## PP_2942 Response regulator in Pseudomonas putida

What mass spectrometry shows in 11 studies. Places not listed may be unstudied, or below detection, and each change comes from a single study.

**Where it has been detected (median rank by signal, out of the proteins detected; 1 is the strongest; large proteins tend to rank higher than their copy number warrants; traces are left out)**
- cultured cells | #970 of 2100 (10 studies, middle half 910 to 1100)

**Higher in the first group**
- acetate vs glucose as carbon source [Pseudomonas putida KT2440 wild-type strain cultures]: 19-fold (n=3)
- 1 g/L isoprenol vs glucose [Pseudomonas putida KT2440 wild-type cells carrying plasmid pTE518]: 1.6-fold (n=2)
- CRISPRi of PP_0812, PP_1769 vs control strain [Pseudomonas putida KT2440 isoprenol-producing CRISPRi strains]: 3.2-fold (n=3)
- CRISPRi PP_0813+PP_0814+PP_0815 vs control strain [Pseudomonas putida KT2440 CRISPRi strains engineered for isoprenol production]: 1.7-fold (n=3)

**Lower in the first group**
- gacA deletion vs parent strain [engineered Pseudomonas putida KT2440 strain 2162 cells]: quantified only in parent 2162 (n=4)
- L-malate added to D-alanine vs D-alanine alone [engineered Pseudomonas putida KT2440 strain grown in M9 minimal medium]: 8-fold (n=3)
- 48 h vs 8 h in deepwell plates [Pseudomonas putida KT2440 engineered strain 2595]: 1.5-fold (n=3)
- 48 h vs 8 h in tubes [Pseudomonas putida KT2440 engineered strain 2595]: 2.7-fold (n=3)
- CRISPRi PP_0368+PP_0751+PP_0812 vs control strain [Pseudomonas putida KT2440 CRISPRi strains engineered for isoprenol production]: 2.3-fold (n=3)
- CRISPRi PP_0751+PP_2136 vs control strain [Pseudomonas putida KT2440 CRISPRi strains engineered for isoprenol production]: 8.1-fold (n=3)
- CRISPRi PP_0812+PP_2136 vs control strain [Pseudomonas putida KT2440 CRISPRi strains engineered for isoprenol production]: 2.7-fold (n=3)